**TG 14:0_32:0**

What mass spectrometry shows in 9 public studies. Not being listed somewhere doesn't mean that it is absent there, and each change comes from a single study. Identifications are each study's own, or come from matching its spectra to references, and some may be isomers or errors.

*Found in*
blood plasma (Homo sapiens) — 3 studies
blood serum (Homo sapiens) — 1 study
umbilical cord blood plasma (Homo sapiens) — 1 study
MCF-7 cells (Homo sapiens) — 1 study
T-47D cells (Homo sapiens) — 1 study
A549 cells (Homo sapiens) — 1 study
bone marrow-derived macrophages (Mus musculus) — 1 study
liver (Mus musculus) — 1 study

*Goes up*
NAFLD vs healthy control [serum of adults from Mexico]: 1.5x (n=99)
acetylated LDL preload vs untreated [bone marrow-derived macrophages from male C57BL/6J mice]: 13x (n=4)
TLR2 ligand (48 h) vs untreated [bone marrow-derived macrophages from male C57BL/6J mice]: 6.4x (n=4)
TLR3 ligand (48 h) vs untreated [bone marrow-derived macrophages from male C57BL/6J mice]: 32x (n=4)
TLR4 ligand (48 h) vs untreated [bone marrow-derived macrophages from male C57BL/6J mice]: 110x (n=4); this study has 6 more such comparisons
TLR2 ligand (24 h) vs untreated [bone marrow-derived macrophages differentiated in culture from C57BL/6J mice]: 2.7x (n=4)
TLR4 ligand (24 h) vs untreated [bone marrow-derived macrophages differentiated in culture from C57BL/6J mice]: 1.9x (n=4)
TLR7 ligand (24 h) vs untreated [bone marrow-derived macrophages differentiated in culture from C57BL/6J mice]: 2.9x (n=4)
TLR9 ligand (24 h) vs untreated [bone marrow-derived macrophages differentiated in culture from C57BL/6J mice]: 2.8x (n=4); this study has 5 more such comparisons
TLR2 ligand (48 h) vs untreated, wild type [bone marrow-derived macrophages from C57BL/6J mice]: 9.9x (n=4)
TLR3 ligand (48 h) vs untreated, wild type [bone marrow-derived macrophages from C57BL/6J mice]: 15x (n=3)
TLR4 ligand (48 h) vs untreated, wild type [bone marrow-derived macrophages from C57BL/6J mice]: 45x (n=4)
TLR2 ligand (48 h) vs untreated, TRIF knockout [bone marrow-derived macrophages from C57BL/6J mice]: 6.9x (n=4); this study has 2 more such comparisons
TLR2 ligand (48 h) vs untreated [bone marrow-derived macrophages from C57BL/6J mice]: 8.5x (n=4)
TLR3 ligand (48 h) vs untreated [bone marrow-derived macrophages from C57BL/6J mice]: 35x (n=4)
TLR4 ligand (48 h) vs untreated [bone marrow-derived macrophages from C57BL/6J mice]: 66x (n=4)
TLR7 ligand (48 h) vs untreated [bone marrow-derived macrophages from C57BL/6J mice]: 64x (n=4); this study has 2 more such comparisons
interferon-beta vs untreated [bone marrow-derived macrophages from C57BL/6J mice, wild-type]: 3.2x (n=4)
interferon-gamma vs untreated [bone marrow-derived macrophages from C57BL/6J mice, wild-type]: 2.1x (n=4)
TLR3 ligand vs untreated [bone marrow-derived macrophages from C57BL/6J mice, wild-type]: 10x (n=4)
TLR4 ligand vs untreated [bone marrow-derived macrophages from C57BL/6J mice, wild-type]: 27x (n=4); this study has 4 more such comparisons
giredestrant (2 days) vs DMSO [human MCF-7 breast cancer cells]: 1.6x (n=4)
giredestrant (1 nM, 7 days) vs DMSO [human MCF-7 breast cancer cells]: 1.9x (n=4)
giredestrant plus palbociclib (7 days) vs DMSO [human MCF-7 breast cancer cells]: 2.9x (n=4)

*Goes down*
giredestrant plus palbociclib (7 days) vs DMSO [human T-47D breast cancer cells]: 1.5x (n=4)